**PKA phospho-substrate (RRXS/T) antibody immunoprecipitation from mouse brain compared with IgG control**

Protein kinase A (PKA), the main effector of cAMP signalling, phosphorylates serines and threonines that sit after a pair of basic residues (the RRXS/T motif). Brain lysates from wild-type mice were immunoprecipitated either with an antibody that recognises this motif only when it is phosphorylated, or with non-specific IgG on the same beads, and the bound proteins were identified by label-free mass spectrometry. Proteins enriched over the IgG control are candidate PKA substrates or partners that co-precipitate with them.

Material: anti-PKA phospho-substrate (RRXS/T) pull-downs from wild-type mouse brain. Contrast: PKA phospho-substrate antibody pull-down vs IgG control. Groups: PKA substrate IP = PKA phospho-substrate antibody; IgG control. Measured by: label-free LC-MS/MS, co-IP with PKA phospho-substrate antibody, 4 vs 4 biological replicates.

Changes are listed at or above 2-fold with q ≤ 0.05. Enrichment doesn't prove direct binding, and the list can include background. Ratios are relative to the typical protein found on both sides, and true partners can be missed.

Of 667 proteins tested, 69 were enriched.

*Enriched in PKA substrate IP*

| Symbol | Protein | Factor | Replicates agreeing |
| --- | --- | --- | --- |
| Clip1 | CAP-Gly domain-containing linker protein 1 | 58-fold | 4/4 |
| Clip2 | CAP-Gly domain-containing linker protein 2 | 46-fold | 4/4 |
| Csnk2a1 | Casein kinase II subunit alpha | 4.9-fold | 4/4 |
| Dpysl3 | Dihydropyrimidinase-related protein 3 | 2.8-fold | 4/4 |
| Ddx5 | Probable ATP-dependent RNA helicase DDX5 | 2.8-fold | 4/4 |
| Dpysl2 | Dihydropyrimidinase-related protein 2 | 2.7-fold | 4/4 |
| Crmp1 | Dihydropyrimidinase-related protein 1 | 2.6-fold | 4/4 |
| Dpysl5 | Dihydropyrimidinase-related protein 5 | 2.1-fold | 4/4 |

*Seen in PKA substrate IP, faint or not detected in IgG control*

| Gene | Description | Replicates detected |
| --- | --- | --- |
| Srgap2 | SLIT-ROBO Rho GTPase-activating protein 2 | 4/4 |
| Vasp | Vasodilator-stimulated phosphoprotein | 4/4 |
| Arhgap26 | Rho GTPase-activating protein 26 | 4/4 |
| Klc2 | Kinesin light chain 2 | 4/4 |
| Ccar1 | Cell division cycle and apoptosis regulator protein 1 | 4/4 |
| Pgam5 | Serine/threonine-protein phosphatase PGAM5, mitochondrial | 4/4 |
| Evl | Ena/VASP-like protein | 4/4 |
| Reps1 | RalBP1-associated Eps domain-containing protein 1 | 4/4 |
| Dlgap4 | Disks large-associated protein 4 | 4/4 |
| Cttnbp2 | Cortactin-binding protein 2 | 4/4 |
| Cdkl5 | Cyclin-dependent kinase-like 5 | 4/4 |
| Plec | Plectin | 4/4 |
| Mark1 | Serine/threonine-protein kinase MARK1 | 4/4 |
| Lrrfip1 | Leucine-rich repeat flightless-interacting protein 1 | 4/4 |
| Acin1 | Apoptotic chromatin condensation inducer in the nucleus | 4/4 |
| Syt3 | Synaptotagmin-3 | 4/4 |
| Dlgap1 | Disks large-associated protein 1 | 4/4 |
| Pakap | PALM2-AKAP2 fusion protein | 4/4 |
| Coro1b | Coronin-1B | 4/4 |
| Enah | Protein enabled homolog | 4/4 |
| Gja1 | Gap junction alpha-1 protein | 4/4 |
| Lrrfip2 | Leucine-rich repeat flightless-interacting protein 2 | 4/4 |
| Dclk2 | Serine/threonine-protein kinase DCLK2 | 4/4 |
| Dlgap2 | Disks large-associated protein 2 | 4/4 |
| Rbm14 | RNA-binding protein 14 | 4/4 |
| Actr3b | Actin-related protein 3B | 4/4 |
| Camk2g | Calcium/calmodulin-dependent protein kinase type II subunit gamma | 4/4 |
| Rcn2 | Reticulocalbin-2 | 4/4 |
| Nedd4l | E3 ubiquitin-protein ligase NEDD4-like | 4/4 |
| Cep170 | Centrosomal protein of 170 kDa | 4/4 |
| Snph | Syntaphilin | 4/4 |
| Srsf7 | Serine/arginine-rich splicing factor 7 | 4/4 |
| Srrm1 | Serine/arginine repetitive matrix protein 1 | 4/4 |
| Shank1 | SH3 and multiple ankyrin repeat domains protein 1 | 4/4 |
| Mprip | Myosin phosphatase Rho-interacting protein | 4/4 |
| Specc1l | Cytospin-A | 4/4 |
| Reps2 | RalBP1-associated Eps domain-containing protein 2 | 4/4 |
| C1qbp | Complement component 1 Q subcomponent-binding protein, mitochondrial | 4/4 |
| Actr1a | Alpha-centractin | 4/4 |
| Map7 | Ensconsin | 4/4 |
| Dlg1 | Disks large homolog 1 | 4/4 |
| Ccsap | Centriole, cilia and spindle-associated protein | 4/4 |
| Coro2a | Coronin-2A | 4/4 |
| Psd | PH and SEC7 domain-containing protein 1 | 4/4 |
| Farp1 | FERM, ARHGEF and pleckstrin domain-containing protein 1 | 4/4 |
| Fxyd6 | FXYD domain-containing ion transport regulator 6 | 4/4 |
| Srrm2 | Serine/arginine repetitive matrix protein 2 | 4/4 |
| Luc7l3 | Luc7-like protein 3 | 4/4 |
| Ralbp1 | RalA-binding protein 1 | 4/4 |
| Poldip3 | Polymerase delta-interacting protein 3 | 4/4 |
| Twf2 | Twinfilin-2 | 4/4 |
| Btbd8 | BTB/POZ domain-containing protein 8 | 4/4 |
| Eif4a3 | Eukaryotic initiation factor 4A-III | 4/4 |
| Atp5mf | ATP synthase F(0) complex subunit f, mitochondrial | 4/4 |
| Mlf2 | Myeloid leukemia factor 2 | 4/4 |
| Homer2 | Homer protein homolog 2 | 4/4 |
| Shisa7 | Protein shisa-7 | 4/4 |
| Ppp3r1 | Calcineurin subunit B type 1 | 4/4 |
| Tbc1d10b | TBC1 domain family member 10B | 4/4 |
| Prpf19 | Pre-mRNA-processing factor 19 | 4/4 |
| Gsk3b | Glycogen synthase kinase-3 beta | 4/4 |

The largest measured fold enrichment is for the microtubule plus-end linkers CLIP-170 (Clip1) and CLIP-115 (Clip2). Two other groups stand out: the collapsin response mediator proteins (Dpysl2, Dpysl3, Dpysl5, Crmp1), and the Ena/VASP actin regulators Vasp and Evl; VASP is a well-established PKA substrate. Other basophilic kinases such as Akt and PKC phosphorylate similar motifs, and a co-immunoprecipitation also recovers binding partners, so not every enriched protein is a direct PKA target.